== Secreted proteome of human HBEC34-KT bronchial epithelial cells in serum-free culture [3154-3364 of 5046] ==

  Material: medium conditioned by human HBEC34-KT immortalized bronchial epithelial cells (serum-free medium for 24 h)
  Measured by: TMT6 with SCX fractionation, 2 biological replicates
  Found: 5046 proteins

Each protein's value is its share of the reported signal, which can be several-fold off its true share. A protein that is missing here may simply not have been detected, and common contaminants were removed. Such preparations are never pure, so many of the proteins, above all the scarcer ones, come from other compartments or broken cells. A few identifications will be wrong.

{"gene": "CNRIP1", "share (ppm)": 37, "detected_in": "2/2", "usual_location": ""}
{"gene": "MRPL46", "share (ppm)": 37, "detected_in": "2/2", "usual_location": "mitochondrion"}
{"gene": "PRIM2", "share (ppm)": 37, "detected_in": "2/2", "usual_location": ""}
{"gene": "CDK9", "share (ppm)": 37, "detected_in": "2/2", "usual_location": "nucleus and cytoplasm"}
{"gene": "MTCH1", "share (ppm)": 37, "detected_in": "2/2", "usual_location": "mitochondrion"}
{"gene": "STT3B", "share (ppm)": 37, "detected_in": "2/2", "usual_location": "endoplasmic reticulum"}
{"gene": "SEL1L", "share (ppm)": 37, "detected_in": "2/2", "usual_location": "endoplasmic reticulum"}
{"gene": "NDUFB9", "share (ppm)": 37, "detected_in": "2/2", "usual_location": "mitochondrion"}
{"gene": "POLR1A", "share (ppm)": 37, "detected_in": "2/2", "usual_location": "nucleus and nucleolus"}
{"gene": "FTSJ3", "share (ppm)": 37, "detected_in": "2/2", "usual_location": "nucleus and nucleolus"}
{"gene": "PPIP5K2", "share (ppm)": 37, "detected_in": "2/2", "usual_location": "cytoplasm and cytosol"}
{"gene": "SNX3", "share (ppm)": 37, "detected_in": "2/2", "usual_location": "early endosome and cytoplasmic vesicle"}
{"gene": "DHCR7", "share (ppm)": 37, "detected_in": "2/2", "usual_location": "endoplasmic reticulum"}
{"gene": "SLC25A22", "share (ppm)": 37, "detected_in": "2/2", "usual_location": "mitochondrion"}
{"gene": "PCYT1A", "share (ppm)": 37, "detected_in": "2/2", "usual_location": "cytoplasm and cytosol"}
{"gene": "ARMC1", "share (ppm)": 37, "detected_in": "2/2", "usual_location": "cytoplasm and mitochondrion"}
{"gene": "ARF6", "share (ppm)": 37, "detected_in": "2/2", "usual_location": "cytoplasm and cytosol"}
{"gene": "LSM7", "share (ppm)": 37, "detected_in": "2/2", "usual_location": "nucleus"}
{"gene": "RNF213", "share (ppm)": 37, "detected_in": "2/2", "usual_location": "cytoplasm and cytosol"}
{"gene": "SNRPB2", "share (ppm)": 37, "detected_in": "2/2", "usual_location": "nucleus"}
{"gene": "PNMA2", "share (ppm)": 37, "detected_in": "2/2", "usual_location": "nucleus and nucleolus"}
{"gene": "WASHC4", "share (ppm)": 37, "detected_in": "2/2", "usual_location": "early endosome"}
{"gene": "FUCA1", "share (ppm)": 37, "detected_in": "1/2", "usual_location": "lysosome"}
{"gene": "THUMPD3", "share (ppm)": 37, "detected_in": "2/2", "usual_location": "cytoplasm"}
{"gene": "PCBD1", "share (ppm)": 37, "detected_in": "2/2", "usual_location": "cytoplasm and nucleus"}
{"gene": "XPO4", "share (ppm)": 37, "detected_in": "2/2", "usual_location": "cytoplasm and nucleus"}
{"gene": "AAMP", "share (ppm)": 37, "detected_in": "2/2", "usual_location": "cell membrane and cytoplasm"}
{"gene": "DCAF13", "share (ppm)": 37, "detected_in": "2/2", "usual_location": "nucleus and nucleolus"}
{"gene": "PPIL3", "share (ppm)": 37, "detected_in": "2/2", "usual_location": ""}
{"gene": "NACA", "share (ppm)": 37, "detected_in": "2/2", "usual_location": "cytoplasm and nucleus"}
{"gene": "HECTD4", "share (ppm)": 37, "detected_in": "1/2", "usual_location": ""}
{"gene": "DR1", "share (ppm)": 37, "detected_in": "2/2", "usual_location": "nucleus"}
{"gene": "MRPS9", "share (ppm)": 37, "detected_in": "2/2", "usual_location": "mitochondrion"}
{"gene": "PHRF1", "share (ppm)": 37, "detected_in": "2/2", "usual_location": ""}
{"gene": "ADGRL1", "share (ppm)": 37, "detected_in": "1/2", "usual_location": "cell membrane and cell projection"}
{"gene": "C11orf68", "share (ppm)": 37, "detected_in": "2/2", "usual_location": ""}
{"gene": "SMYD5", "share (ppm)": 37, "detected_in": "2/2", "usual_location": "cytoplasm"}
{"gene": "CMIP", "share (ppm)": 37, "detected_in": "2/2", "usual_location": "nucleus and cytoplasm"}
{"gene": "UBE2Q1", "share (ppm)": 36, "detected_in": "2/2", "usual_location": "nucleus and cell projection"}
{"gene": "VEGFA", "share (ppm)": 36, "detected_in": "2/2", "usual_location": "cytoplasm and nucleus"}
{"gene": "MRPL22", "share (ppm)": 36, "detected_in": "2/2", "usual_location": "mitochondrion"}
{"gene": "ARHGEF12", "share (ppm)": 36, "detected_in": "2/2", "usual_location": "cytoplasm and membrane"}
{"gene": "ERLIN1", "share (ppm)": 36, "detected_in": "1/2", "usual_location": "endoplasmic reticulum"}
{"gene": "PDP1", "share (ppm)": 36, "detected_in": "2/2", "usual_location": "mitochondrion"}
{"gene": "DDX54", "share (ppm)": 36, "detected_in": "2/2", "usual_location": "nucleus and nucleolus"}
{"gene": "PPM1H", "share (ppm)": 36, "detected_in": "1/2", "usual_location": "nucleus and cytoplasm"}
{"gene": "SLC25A10", "share (ppm)": 36, "detected_in": "2/2", "usual_location": ""}
{"gene": "PPFIA2", "share (ppm)": 36, "detected_in": "2/2", "usual_location": "cytoplasm and cell surface"}
{"gene": "NDUFS3", "share (ppm)": 36, "detected_in": "2/2", "usual_location": "mitochondrion"}
{"gene": "ZZEF1", "share (ppm)": 36, "detected_in": "2/2", "usual_location": ""}
{"gene": "LSM8", "share (ppm)": 36, "detected_in": "2/2", "usual_location": "nucleus"}
{"gene": "CHTOP", "share (ppm)": 36, "detected_in": "2/2", "usual_location": "nucleus and nucleolus"}
{"gene": "CPSF3", "share (ppm)": 36, "detected_in": "2/2", "usual_location": "nucleus"}
{"gene": "TUBGCP3", "share (ppm)": 36, "detected_in": "2/2", "usual_location": "cytoplasm and cytoskeleton"}
{"gene": "CEP44", "share (ppm)": 36, "detected_in": "1/2", "usual_location": "cytoplasm and cytoskeleton"}
{"gene": "NSA2", "share (ppm)": 36, "detected_in": "2/2", "usual_location": "nucleus and nucleolus"}
{"gene": "HEXIM1", "share (ppm)": 36, "detected_in": "2/2", "usual_location": "nucleus and cytoplasm"}
{"gene": "SACM1L", "share (ppm)": 36, "detected_in": "2/2", "usual_location": "endoplasmic reticulum and Golgi"}
{"gene": "SPR", "share (ppm)": 36, "detected_in": "1/2", "usual_location": "cytoplasm"}
{"gene": "GFUS", "share (ppm)": 36, "detected_in": "2/2", "usual_location": ""}
{"gene": "SGCE", "share (ppm)": 36, "detected_in": "2/2", "usual_location": "cell membrane and sarcolemma"}
{"gene": "BGN", "share (ppm)": 36, "detected_in": "2/2", "usual_location": "secreted and extracellular space"}
{"gene": "DENND4C", "share (ppm)": 36, "detected_in": "2/2", "usual_location": "cytoplasmic vesicle membrane and cell membrane"}
{"gene": "OSBP2", "share (ppm)": 36, "detected_in": "1/2", "usual_location": "membrane and cytoplasmic vesicle"}
{"gene": "RAB12", "share (ppm)": 36, "detected_in": "2/2", "usual_location": "recycling endosome membrane and lysosome"}
{"gene": "RAVER1", "share (ppm)": 36, "detected_in": "1/2", "usual_location": "nucleus and cytoplasm"}
{"gene": "DCTD", "share (ppm)": 36, "detected_in": "2/2", "usual_location": ""}
{"gene": "SHOC2", "share (ppm)": 36, "detected_in": "2/2", "usual_location": "cytoplasm and nucleus"}
{"gene": "LTBP3", "share (ppm)": 36, "detected_in": "2/2", "usual_location": "secreted and extracellular space"}
{"gene": "COX5A", "share (ppm)": 36, "detected_in": "2/2", "usual_location": "mitochondrion"}
{"gene": "PCDH9", "share (ppm)": 36, "detected_in": "1/2", "usual_location": "cell membrane"}
{"gene": "ABCD3", "share (ppm)": 35, "detected_in": "2/2", "usual_location": "peroxisome"}
{"gene": "QPRT", "share (ppm)": 35, "detected_in": "1/2", "usual_location": ""}
{"gene": "WDR47", "share (ppm)": 35, "detected_in": "1/2", "usual_location": "cytoplasm and cytoskeleton"}
{"gene": "NUDT1", "share (ppm)": 35, "detected_in": "2/2", "usual_location": "cytoplasm and cytosol"}
{"gene": "QTRT2", "share (ppm)": 35, "detected_in": "2/2", "usual_location": "cytoplasm and mitochondrion"}
{"gene": "PGRMC2", "share (ppm)": 35, "detected_in": "2/2", "usual_location": "membrane and nucleus"}
{"gene": "TBL3", "share (ppm)": 35, "detected_in": "2/2", "usual_location": "nucleus and nucleolus"}
{"gene": "DAP", "share (ppm)": 35, "detected_in": "2/2", "usual_location": ""}
{"gene": "NUTF2", "share (ppm)": 35, "detected_in": "2/2", "usual_location": "cytoplasm and cytosol"}
{"gene": "PDXP", "share (ppm)": 35, "detected_in": "2/2", "usual_location": "cytoplasm and cytosol"}
{"gene": "SDF2L1", "share (ppm)": 35, "detected_in": "2/2", "usual_location": "endoplasmic reticulum"}
{"gene": "LEMD2", "share (ppm)": 35, "detected_in": "2/2", "usual_location": "nucleus and cytoplasm"}
{"gene": "APPL2", "share (ppm)": 35, "detected_in": "2/2", "usual_location": "early endosome membrane and nucleus"}
{"gene": "CLASP2", "share (ppm)": 35, "detected_in": "2/2", "usual_location": "cytoplasm and cytoskeleton"}
{"gene": "ARMH3", "share (ppm)": 35, "detected_in": "2/2", "usual_location": "Golgi and cytoplasm"}
{"gene": "STK3", "share (ppm)": 35, "detected_in": "2/2", "usual_location": "cytoplasm and nucleus"}
{"gene": "RPS15", "share (ppm)": 35, "detected_in": "2/2", "usual_location": "cytoplasm"}
{"gene": "GRIP1", "share (ppm)": 35, "detected_in": "1/2", "usual_location": "cytoplasmic vesicle and perikaryon"}
{"gene": "GABPA", "share (ppm)": 35, "detected_in": "2/2", "usual_location": "nucleus"}
{"gene": "UBQLN4", "share (ppm)": 35, "detected_in": "2/2", "usual_location": "nucleus and cytoplasm"}
{"gene": "NUSAP1", "share (ppm)": 35, "detected_in": "1/2", "usual_location": "cytoplasm and nucleus"}
{"gene": "NAPB", "share (ppm)": 35, "detected_in": "2/2", "usual_location": "membrane"}
{"gene": "ETHE1", "share (ppm)": 35, "detected_in": "2/2", "usual_location": "cytoplasm and nucleus"}
{"gene": "POLR2C", "share (ppm)": 35, "detected_in": "2/2", "usual_location": "nucleus"}
{"gene": "MAGEA4", "share (ppm)": 35, "detected_in": "2/2", "usual_location": ""}
{"gene": "ELP3", "share (ppm)": 35, "detected_in": "2/2", "usual_location": "cytoplasm and nucleus"}
{"gene": "TIMM21", "share (ppm)": 35, "detected_in": "2/2", "usual_location": "mitochondrion"}
{"gene": "RBKS", "share (ppm)": 35, "detected_in": "2/2", "usual_location": "cytoplasm and nucleus"}
{"gene": "NELFCD", "share (ppm)": 35, "detected_in": "2/2", "usual_location": "nucleus"}
{"gene": "F8A1", "share (ppm)": 35, "detected_in": "1/2", "usual_location": "cytoplasm and nucleus"}
{"gene": "TTYH3", "share (ppm)": 35, "detected_in": "2/2", "usual_location": "cell membrane"}
{"gene": "SRP9", "share (ppm)": 34, "detected_in": "2/2", "usual_location": "cytoplasm"}
{"gene": "RPS26P11", "share (ppm)": 34, "detected_in": "2/2", "usual_location": ""}
{"gene": "ARMC6", "share (ppm)": 34, "detected_in": "2/2", "usual_location": ""}
{"gene": "PPP4R2", "share (ppm)": 34, "detected_in": "2/2", "usual_location": "cytoplasm and cytoskeleton"}
{"gene": "ARFGEF1", "share (ppm)": 34, "detected_in": "2/2", "usual_location": "cytoplasm and perinuclear region"}
{"gene": "PPFIA1", "share (ppm)": 34, "detected_in": "2/2", "usual_location": "cytoplasm and cell cortex"}
{"gene": "DDRGK1", "share (ppm)": 34, "detected_in": "2/2", "usual_location": "endoplasmic reticulum"}
{"gene": "TCEAL5", "share (ppm)": 34, "detected_in": "2/2", "usual_location": "nucleus"}
{"gene": "PI4KA", "share (ppm)": 34, "detected_in": "1/2", "usual_location": "cytoplasm and cell membrane"}
{"gene": "PRPSAP1", "share (ppm)": 34, "detected_in": "2/2", "usual_location": ""}
{"gene": "BUD31", "share (ppm)": 34, "detected_in": "2/2", "usual_location": "nucleus"}
{"gene": "VPS16", "share (ppm)": 34, "detected_in": "2/2", "usual_location": "late endosome membrane and lysosome"}
{"gene": "NPC1", "share (ppm)": 34, "detected_in": "1/2", "usual_location": "late endosome membrane and lysosome"}
{"gene": "CFAP298", "share (ppm)": 34, "detected_in": "2/2", "usual_location": "cytoplasm and cytoskeleton"}
{"gene": "GATB", "share (ppm)": 34, "detected_in": "2/2", "usual_location": "mitochondrion"}
{"gene": "CCDC158", "share (ppm)": 34, "detected_in": "1/2", "usual_location": ""}
{"gene": "PAXX", "share (ppm)": 34, "detected_in": "2/2", "usual_location": "nucleus and chromosome"}
{"gene": "VIRMA", "share (ppm)": 34, "detected_in": "2/2", "usual_location": "nucleus and nucleoplasm"}
{"gene": "ACSF3", "share (ppm)": 34, "detected_in": "1/2", "usual_location": "mitochondrion"}
{"gene": "ENOSF1", "share (ppm)": 34, "detected_in": "1/2", "usual_location": "mitochondrion"}
{"gene": "SPP2", "share (ppm)": 34, "detected_in": "2/2", "usual_location": "secreted"}
{"gene": "NUDT14", "share (ppm)": 34, "detected_in": "2/2", "usual_location": "cytoplasm"}
{"gene": "TFCP2", "share (ppm)": 34, "detected_in": "2/2", "usual_location": "nucleus"}
{"gene": "LEO1", "share (ppm)": 34, "detected_in": "2/2", "usual_location": "nucleus"}
{"gene": "LMO7", "share (ppm)": 34, "detected_in": "1/2", "usual_location": ""}
{"gene": "PRMT3", "share (ppm)": 34, "detected_in": "2/2", "usual_location": "cytoplasm and cytosol"}
{"gene": "SUN1", "share (ppm)": 34, "detected_in": "2/2", "usual_location": "nucleus"}
{"gene": "CEP290", "share (ppm)": 34, "detected_in": "1/2", "usual_location": "cytoplasm and cytoskeleton"}
{"gene": "RPRD1A", "share (ppm)": 34, "detected_in": "2/2", "usual_location": "nucleus"}
{"gene": "PKP2", "share (ppm)": 34, "detected_in": "2/2", "usual_location": "nucleus and cell junction"}
{"gene": "ALDH1L2", "share (ppm)": 34, "detected_in": "1/2", "usual_location": "mitochondrion"}
{"gene": "CRYBG1", "share (ppm)": 34, "detected_in": "2/2", "usual_location": ""}
{"gene": "PCYT2", "share (ppm)": 34, "detected_in": "2/2", "usual_location": ""}
{"gene": "RPRD2", "share (ppm)": 33, "detected_in": "2/2", "usual_location": ""}
{"gene": "NDUFAF3", "share (ppm)": 33, "detected_in": "2/2", "usual_location": "nucleus and mitochondrion"}
{"gene": "TBPL1", "share (ppm)": 33, "detected_in": "2/2", "usual_location": "cytoplasm and nucleus"}
{"gene": "MRPL18", "share (ppm)": 33, "detected_in": "2/2", "usual_location": "mitochondrion"}
{"gene": "RLF", "share (ppm)": 33, "detected_in": "2/2", "usual_location": "nucleus"}
{"gene": "DDX20", "share (ppm)": 33, "detected_in": "2/2", "usual_location": "cytoplasm and nucleus"}
{"gene": "SLC25A19", "share (ppm)": 33, "detected_in": "2/2", "usual_location": "mitochondrion"}
{"gene": "OSBPL9", "share (ppm)": 33, "detected_in": "2/2", "usual_location": "late endosome membrane and Golgi"}
{"gene": "JPT1", "share (ppm)": 33, "detected_in": "2/2", "usual_location": "nucleus and cytoplasm"}
{"gene": "SCRN3", "share (ppm)": 33, "detected_in": "2/2", "usual_location": ""}
{"gene": "NOB1", "share (ppm)": 33, "detected_in": "1/2", "usual_location": "nucleus"}
{"gene": "H2AC4", "share (ppm)": 33, "detected_in": "1/2", "usual_location": "nucleus and chromosome"}
{"gene": "RPL36AL", "share (ppm)": 33, "detected_in": "2/2", "usual_location": "cytoplasm"}
{"gene": "TBL1X", "share (ppm)": 33, "detected_in": "2/2", "usual_location": "nucleus"}
{"gene": "METTL14", "share (ppm)": 33, "detected_in": "2/2", "usual_location": "nucleus"}
{"gene": "CGN", "share (ppm)": 33, "detected_in": "2/2", "usual_location": "cell junction and tight junction"}
{"gene": "NCALD", "share (ppm)": 33, "detected_in": "2/2", "usual_location": ""}
{"gene": "RPL27A", "share (ppm)": 33, "detected_in": "2/2", "usual_location": "cytoplasm"}
{"gene": "GALE", "share (ppm)": 33, "detected_in": "2/2", "usual_location": ""}
{"gene": "KIF3B", "share (ppm)": 33, "detected_in": "2/2", "usual_location": "cytoplasm and cytoskeleton"}
{"gene": "RCOR2", "share (ppm)": 33, "detected_in": "2/2", "usual_location": "nucleus"}
{"gene": "COG5", "share (ppm)": 33, "detected_in": "1/2", "usual_location": "cytoplasm and cytosol"}
{"gene": "SRPRA", "share (ppm)": 33, "detected_in": "2/2", "usual_location": "endoplasmic reticulum"}
{"gene": "GLTP", "share (ppm)": 33, "detected_in": "2/2", "usual_location": "cytoplasm"}
{"gene": "MRPL1", "share (ppm)": 33, "detected_in": "2/2", "usual_location": "mitochondrion"}
{"gene": "DENND2A", "share (ppm)": 33, "detected_in": "1/2", "usual_location": "cytoplasm and cytoskeleton"}
{"gene": "AKT1S1", "share (ppm)": 33, "detected_in": "2/2", "usual_location": "cytoplasm and cytosol"}
{"gene": "IAH1", "share (ppm)": 33, "detected_in": "2/2", "usual_location": ""}
{"gene": "CAMK2B", "share (ppm)": 33, "detected_in": "1/2", "usual_location": "cytoplasm and cytoskeleton"}
{"gene": "NTN4", "share (ppm)": 33, "detected_in": "1/2", "usual_location": "secreted and extracellular space"}
{"gene": "ARFIP1", "share (ppm)": 33, "detected_in": "1/2", "usual_location": "Golgi"}
{"gene": "ASH2L", "share (ppm)": 33, "detected_in": "2/2", "usual_location": "nucleus"}
{"gene": "CSNK1A1", "share (ppm)": 33, "detected_in": "2/2", "usual_location": "cytoplasm and cytoskeleton"}
{"gene": "DHX38", "share (ppm)": 33, "detected_in": "2/2", "usual_location": "nucleus"}
{"gene": "SUGP2", "share (ppm)": 33, "detected_in": "2/2", "usual_location": "nucleus"}
{"gene": "CSNK1G1", "share (ppm)": 33, "detected_in": "1/2", "usual_location": "cytoplasm"}
{"gene": "BCAT1", "share (ppm)": 32, "detected_in": "2/2", "usual_location": "cytoplasm"}
{"gene": "CCNB1", "share (ppm)": 32, "detected_in": "2/2", "usual_location": "cytoplasm and nucleus"}
{"gene": "MICAL1", "share (ppm)": 32, "detected_in": "2/2", "usual_location": "cytoplasm and cytoskeleton"}
{"gene": "AP1S3", "share (ppm)": 32, "detected_in": "1/2", "usual_location": "Golgi and cytoplasmic vesicle membrane"}
{"gene": "OGFOD1", "share (ppm)": 32, "detected_in": "2/2", "usual_location": "cytoplasm and nucleus"}
{"gene": "IPO8", "share (ppm)": 32, "detected_in": "2/2", "usual_location": "cytoplasm and nucleus"}
{"gene": "RAB3A", "share (ppm)": 32, "detected_in": "2/2", "usual_location": "cytoplasm and cytosol"}
{"gene": "PHF3", "share (ppm)": 32, "detected_in": "2/2", "usual_location": ""}
{"gene": "MTCH2", "share (ppm)": 32, "detected_in": "2/2", "usual_location": "mitochondrion"}
{"gene": "MIEN1", "share (ppm)": 32, "detected_in": "2/2", "usual_location": "cytoplasm and cytosol"}
{"gene": "HTT", "share (ppm)": 32, "detected_in": "2/2", "usual_location": "cytoplasm and nucleus"}
{"gene": "DCAF7", "share (ppm)": 32, "detected_in": "2/2", "usual_location": "cytoplasm and nucleus"}
{"gene": "ITCH", "share (ppm)": 32, "detected_in": "2/2", "usual_location": "cell membrane and cytoplasm"}
{"gene": "GMPPA", "share (ppm)": 32, "detected_in": "2/2", "usual_location": "cytoplasm"}
{"gene": "RABGGTB", "share (ppm)": 32, "detected_in": "1/2", "usual_location": ""}
{"gene": "VPS52", "share (ppm)": 32, "detected_in": "1/2", "usual_location": "Golgi and endosome membrane"}
{"gene": "PSMG2", "share (ppm)": 32, "detected_in": "2/2", "usual_location": "nucleus"}
{"gene": "CTBP1", "share (ppm)": 32, "detected_in": "2/2", "usual_location": "cytoplasm and nucleus"}
{"gene": "KIF1B", "share (ppm)": 32, "detected_in": "1/2", "usual_location": "cytoplasm and cytoskeleton"}
{"gene": "RAB9A", "share (ppm)": 32, "detected_in": "1/2", "usual_location": "cell membrane and endoplasmic reticulum"}
{"gene": "FAHD2B", "share (ppm)": 32, "detected_in": "1/2", "usual_location": "mitochondrion"}
{"gene": "CSNK1E", "share (ppm)": 32, "detected_in": "2/2", "usual_location": "cytoplasm and nucleus"}
{"gene": "HS6ST1", "share (ppm)": 32, "detected_in": "2/2", "usual_location": "membrane"}
{"gene": "ASMTL", "share (ppm)": 32, "detected_in": "2/2", "usual_location": ""}
{"gene": "KIFAP3", "share (ppm)": 32, "detected_in": "2/2", "usual_location": ""}
{"gene": "UNK", "share (ppm)": 32, "detected_in": "2/2", "usual_location": "cytoplasm"}
{"gene": "FAM76B", "share (ppm)": 32, "detected_in": "2/2", "usual_location": "nucleus"}
{"gene": "MKLN1", "share (ppm)": 32, "detected_in": "2/2", "usual_location": "cytoplasm and cytosol"}
{"gene": "SLC25A1", "share (ppm)": 32, "detected_in": "2/2", "usual_location": "mitochondrion"}
{"gene": "TGFBR3", "share (ppm)": 32, "detected_in": "2/2", "usual_location": "cell membrane and secreted"}
{"gene": "TWSG1", "share (ppm)": 32, "detected_in": "1/2", "usual_location": "secreted"}
{"gene": "ADAMTSL2", "share (ppm)": 32, "detected_in": "2/2", "usual_location": "secreted"}
{"gene": "VPS18", "share (ppm)": 32, "detected_in": "2/2", "usual_location": "late endosome membrane and lysosome"}
{"gene": "AP1S1", "share (ppm)": 32, "detected_in": "2/2", "usual_location": "Golgi and cytoplasmic vesicle membrane"}
{"gene": "EXOSC5", "share (ppm)": 32, "detected_in": "2/2", "usual_location": "nucleus and nucleolus"}
{"gene": "UXT", "share (ppm)": 32, "detected_in": "2/2", "usual_location": "cytoplasm and nucleus"}
{"gene": "PRTFDC1", "share (ppm)": 32, "detected_in": "2/2", "usual_location": ""}
{"gene": "ZNF330", "share (ppm)": 32, "detected_in": "2/2", "usual_location": "nucleus and nucleolus"}
{"gene": "CHEK1", "share (ppm)": 32, "detected_in": "2/2", "usual_location": "nucleus and chromosome"}
{"gene": "SAMHD1", "share (ppm)": 32, "detected_in": "2/2", "usual_location": "nucleus and chromosome"}